Galectin-9 (LGALS9) in Homo sapiens (entries 1 to 167 of 335)

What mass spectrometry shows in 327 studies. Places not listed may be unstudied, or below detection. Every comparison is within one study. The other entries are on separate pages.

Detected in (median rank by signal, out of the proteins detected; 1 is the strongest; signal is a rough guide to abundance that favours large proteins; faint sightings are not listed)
microglia [#400 of 7200 (1 study)]
monocyte-derived macrophages [#380 of 3900 (10 studies, middle half 330 to 460)]
colon goblet cells [#510 of 6800 (1 study)]
tumor-associated macrophages [#440 of 4700 (2 studies, 410 to 470)]
iPSC-derived macrophages [#450 of 4500 (4 studies, 250 to 1800)]
SIG-M5 cells [#570 of 5800 (1 study)]
monocyte-derived mature dendritic cells [#480 of 3900 (1 study)]
transplanted colon organoids [#530 of 4700 (1 study)]
circulating osteoprogenitor cells [#410 of 2900 (1 study)]
monocyte-derived mature dendritic cells (Homo sapiens with Human alphaherpesvirus 1) [#500 of 3900 (1 study)]
chronic lymphocytic leukemia cells [#490 of 3800 (3 studies, 380 to 720)]
macrophages [#490 of 3600 (2 studies, 330 to 660)]
mature monocyte-derived dendritic cells [#510 of 3800 (1 study)]
skin-derived mast cells [#540 of 4100 (1 study)]
blood [#490 of 3400 (1 study)]
monocyte-derived mature dendritic cells (Homo sapiens with Human alphaherpesvirus 2) [#530 of 3900 (1 study)]
mature monocyte-derived dendritic cells (Homo sapiens with human herpesvirus 2) [#540 of 3800 (1 study)]
mature monocyte-derived dendritic cells (Homo sapiens with human herpesvirus 1) [#570 of 3800 (1 study)]
ME-1 cells [#710 of 5800 (1 study)]
MV4-11 cells [#750 of 6300 (6 studies, 480 to 1200)]
THP-1 macrophages [#660 of 4800 (10 studies, middle half 500 to 1000)]
mobilized peripheral blood CD34+ cells [#870 of 8300 (1 study)]
colorectal adenoma [#700 of 5200 (2 studies, 420 to 980)]
leukemic stem/progenitor cells [#910 of 7800 (1 study)]
intestine [#540 of 2600 (1 study)]
colon organoids [#930 of 7500 (1 study)]
THP-1 cells (Homo sapiens with Semliki Forest virus) [#760 of 4900 (1 study)]
liver metastasis [#990 of 7000 (1 study)]
kidney endothelial cells [#1100 of 8500 (1 study)]
Burkitt lymphoma tumor [#860 of 4900 (1 study)]
OCI-AML5 cells [#950 of 5900 (1 study)]
bone marrow [#780 of 3800 (2 studies, 560 to 1000)]
peripheral blood leukocytes [#820 of 4100 (1 study)]
iPSC-derived microglia [#900 of 4800 (4 studies, 620 to 1400)]
lung endothelial cells [#1200 of 8500 (1 study)]
ascending colon [#640 of 2300 (1 study)]
urine [#570 of 1700 (6 studies, 380 to 850)]
rectal cancer [#860 of 4000 (1 study)]
EOL-1 cells [#1000 of 5900 (1 study)]
proximal colon [#540 of 1600 (1 study)]
intermediate monocytes [#890 of 4100 (1 study)]
MOLM-13 cells [#1100 of 5800 (3 studies, 990 to 1600)]
distal colon [#580 of 1600 (1 study)]
carotid atherosclerotic plaque [#980 of 4400 (1 study)]
vertebra bone marrow [#1100 of 5400 (1 study)]
SET-2 cells [#1200 of 5900 (1 study)]
jejunal enteroids [#1300 of 6700 (1 study)]
AML blasts [#1200 of 5800 (2 studies, 920 to 1400)]
cardiac endothelial cells [#1400 of 8400 (1 study)]
CD4+ CAR-T cells [#1100 of 5100 (1 study)]
RS4;11 cells [#1200 of 5800 (1 study)]
AML cells [#1200 of 5700 (3 studies, 720 to 3100)]
endothelial colony forming cells [#1500 of 8300 (1 study)]
THP-1 cells [#1200 of 5100 (15 studies, middle half 530 to 1800)]
CD4+ T cells [#1500 of 7700 (2 studies, 870 to 2100)]
jejunal mucosa [#1300 of 6400 (1 study)]
colon [#1100 of 4300 (8 studies, middle half 910 to 1400)]
bronchoalveolar lavage fluid [#960 of 3200 (2 studies, 750 to 1200)]
Jurkat cells [#1300 of 6000 (12 studies, middle half 640 to 1500)]
HL-60 cells [#1000 of 3700 (4 studies, 480 to 3200)]
Kasumi-1 cells [#1100 of 4500 (3 studies, 710 to 1300)]
PLB-985 cells [#1300 of 5900 (1 study)]
THP-1 cells (Homo sapiens with Mycobacterium marinum) [#950 of 3100 (1 study)]
bone marrow leukemic blasts [#830 of 2200 (1 study)]
peripheral blood leukemia cells [#1400 of 5600 (3 studies, 1200 to 1500)]
epithelium overlying fibroblastic foci [#910 of 2500 (1 study)]
HEL92.1.7 cells [#1400 of 5800 (1 study)]
intervertebral disc (Homo sapiens with Mycobacterium tuberculosis) [#690 of 1400 (1 study)]
NB4 cells [#1200 of 3800 (1 study)]
colon mucosa [#1100 of 3700 (4 studies, 890 to 1300)]
liver sinusoidal endothelial cells [#1700 of 6800 (1 study)]
pelvis [#1500 of 5400 (1 study)]
pelvis bone marrow [#1500 of 5500 (1 study)]
liver endothelial cells [#1900 of 8400 (1 study)]
CD34+ hematopoietic stem/progenitor cells [#1700 of 7000 (1 study)]
HUVEC [#1600 of 6000 (3 studies, 1500 to 2400)]
brain endothelial cells [#1900 of 8500 (1 study)]
peripheral blood AML blasts [#1600 of 5500 (1 study)]
feces (microbial community with Homo sapiens) [#830 of 1600 (1 study)]
CD34+ bone marrow cells [#1300 of 4100 (1 study)]
B cells [#1100 of 2900 (3 studies, 820 to 3200)]
U937 cells [#1500 of 5400 (6 studies, 1000 to 2600)]
colorectal tumor [#1300 of 4000 (5 studies, 1100 to 1400)]
naive B cells [#1200 of 3300 (2 studies, 810 to 1600)]
pancreas [#1600 of 5400 (2 studies, 1300 to 1900)]
ovarian tumor [#1800 of 7300 (3 studies, 1700 to 2300)]
thymus [#1200 of 3100 (1 study)]
sonicate fluid [#1100 of 2700 (1 study)]
bone marrow reticulocytes [#910 of 1700 (1 study)]
honeycomb cyst airway [#1300 of 3500 (1 study)]
bile duct [#1500 of 4600 (1 study)]
tear fluid [#1100 of 2700 (4 studies, 1100 to 1200)]
intrahepatic cholangiocarcinoma cell lines [#1200 of 2700 (1 study)]
OCI-AML2 cells [#1600 of 5200 (2 studies, 960 to 2300)]
umbilical vein endothelial cells [#1700 of 5900 (3 studies, 1200 to 4100)]
aortic endothelial cells [#2100 of 8600 (1 study)]
KG-1 cells [#1800 of 6000 (1 study)]
skin tumor [#1800 of 6500 (1 study)]
U1 cells (Homo sapiens with Human immunodeficiency virus 1) [#1900 of 6400 (1 study)]
LS174T cells [#1800 of 6000 (1 study)]
acute myeloid leukemia cells [#1500 of 4300 (1 study)]
terminal ileum [#910 of 1500 (1 study)]
ileum [#1400 of 3500 (1 study)]
craniopharyngioma [#1700 of 5300 (1 study)]
CD8+ T cells [#1300 of 2900 (1 study)]
UT-7 cells [#1900 of 5900 (1 study)]
SKM-1 cells [#1900 of 6000 (1 study)]
lymphoblastoid cells [#1500 of 3600 (2 studies, 1300 to 1700)]
skull [#1600 of 4200 (2 studies, 1200 to 2100)]
Mono-Mac-6 cells [#2000 of 6000 (1 study)]
breast tumor [#1800 of 4900 (3 studies, 250 to 2200)]
blood outgrowth endothelial cells [#2300 of 8300 (1 study)]
lung [#2200 of 7300 (4 studies, 1200 to 2900)]
MOLT-4 cells [#2000 of 5600 (2 studies, 1900 to 2100)]
MM6 cells [#2100 of 5900 (1 study)]
ovarian carcinoma [#1800 of 4400 (1 study)]
monocytes [#1500 of 2900 (4 studies, 920 to 2200)]
peripheral blood mononuclear cells [#2100 of 5900 (5 studies, 1300 to 3200)]
nasal epithelium ALI culture (Homo sapiens with Severe acute respiratory syndrome coronavirus 2) [#1800 of 4300 (1 study)]
tumor [#2200 of 6200 (1 study)]
THP-1 macrophages (Homo sapiens with Vaccinia virus) [#2300 of 7200 (1 study)]
pancreatic stroma [#2000 of 5300 (1 study)]
head and neck squamous cell carcinoma tumor [#2700 of 9200 (1 study)]
lung tumor [#2100 of 5700 (4 studies, 1500 to 3000)]
skull bone marrow [#1900 of 4300 (1 study)]
SEM cells [#2600 of 8100 (1 study)]
melanoma [#2300 of 6100 (2 studies, 1700 to 2900)]
T cells [#1900 of 4100 (2 studies, 710 to 3000)]
SW1990 cells [#2500 of 7000 (1 study)]
vertebra [#2300 of 5700 (1 study)]
skin [#2200 of 5000 (2 studies, 2000 to 2300)]
esophagus [#2400 of 5900 (2 studies, 1500 to 3400)]
T-ALL cells [#2700 of 7500 (1 study)]
breast [#2600 of 6600 (2 studies, 2500 to 2600)]
Calu-3 cells (Homo sapiens with Severe acute respiratory syndrome coronavirus 2) [#2800 of 7500 (2 studies, 2000 to 3500)]
PL-21 cells [#2500 of 5700 (1 study)]
high-grade glioma [#2200 of 4600 (1 study)]
spleen [#1800 of 3200 (1 study)]
oral squamous cell carcinoma [#2200 of 4600 (1 study)]
monocytes (Homo sapiens with Zika virus) [#1800 of 2800 (1 study)]
exocrine pancreas parenchyma [#1700 of 2500 (1 study)]
small airway [#1700 of 2600 (1 study)]
liver [#2300 of 4800 (13 studies, middle half 2200 to 2900)]
HT-29 cells [#3200 of 9100 (3 studies, 1500 to 3600)]
olfactory bulb [#2000 of 3300 (1 study)]
blood neutrophils [#2000 of 3300 (4 studies, 1300 to 2700)]
EGI-1 cells [#2600 of 5800 (1 study)]
3D bone model [#2000 of 3300 (1 study)]
nasal epithelium ALI culture [#2300 of 4300 (1 study)]
cardiac microtissues [#1900 of 2800 (1 study)]
low-density neutrophils [#2100 of 3200 (1 study)]
RPMI-8226 cells [#2900 of 6200 (2 studies, 1600 to 4200)]
metastatic pancreatic ductal adenocarcinoma tumor [#3100 of 7000 (1 study)]
brain microvascular endothelial cells [#3100 of 6500 (2 studies, 2300 to 3900)]
dermal lymphatic endothelial cells [#2600 of 4600 (1 study)]
exocrine pancreas [#3000 of 5800 (2 studies, 2800 to 3100)]
pleura [#2900 of 5500 (1 study)]
adrenal gland [#3300 of 6900 (2 studies, 2400 to 4200)]
urinary bladder [#2700 of 4600 (1 study)]
HFF-1 cells (Homo sapiens with Human betaherpesvirus 5) [#2800 of 5100 (1 study)]
hepatic stellate cells [#3300 of 6400 (1 study)]
thoracic aorta [#3400 of 6800 (1 study)]
urothelial tumoroids [#2500 of 3800 (1 study)]
KBM-7 cells [#3700 of 7500 (1 study)]
neutrophils [#3000 of 5000 (1 study)]
aortic valve [#2600 of 3800 (1 study)]
brainstem [#2700 of 4000 (1 study)]